PA 18:0_22:6

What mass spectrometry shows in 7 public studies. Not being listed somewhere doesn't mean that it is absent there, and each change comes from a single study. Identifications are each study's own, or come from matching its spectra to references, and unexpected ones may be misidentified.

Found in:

skeletal muscle (Danio rerio)	1 study
blood plasma (Homo sapiens)	1 study
hippocampus (Homo sapiens)	1 study
iPSC-derived microglia (Homo sapiens)	1 study
HAP1 cells (Homo sapiens)	1 study
liver (Mus musculus)	1 study
bone marrow-derived macrophages (Mus musculus)	1 study